EF-hand domain-containing protein (CHLRE_01g034550v5), Chlamydomonas reinhardtii

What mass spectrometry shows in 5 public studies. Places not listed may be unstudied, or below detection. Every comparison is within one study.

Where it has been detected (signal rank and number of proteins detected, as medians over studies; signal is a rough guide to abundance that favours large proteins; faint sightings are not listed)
• cultured cells  #2700 of 7100 (3 studies, 2000 to 4400)

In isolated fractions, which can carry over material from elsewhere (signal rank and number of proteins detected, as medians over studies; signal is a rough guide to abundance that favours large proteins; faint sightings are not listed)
• cultured cells, cilia  #200 of 820 (1 study)
• cilia  #320 of 1100 (1 study)